== Bos taurus tRNA endonuclease ANKZF1 (ANKZF1) [Q58CQ5] ==

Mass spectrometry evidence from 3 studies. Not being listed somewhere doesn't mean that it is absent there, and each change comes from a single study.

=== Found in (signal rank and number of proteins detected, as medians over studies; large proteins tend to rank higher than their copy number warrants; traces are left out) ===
• longissimus thoracis muscle  no. 92 of 600 (1 study)
• granulosa cells  no. 2500 of 4100 (1 study)

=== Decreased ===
• conventional differentiation medium vs undifferentiated myoblasts in myoblast medium, in primary bovine myoblast lines derived from skeletal muscle and expanded in culture: 1.9× (n=2)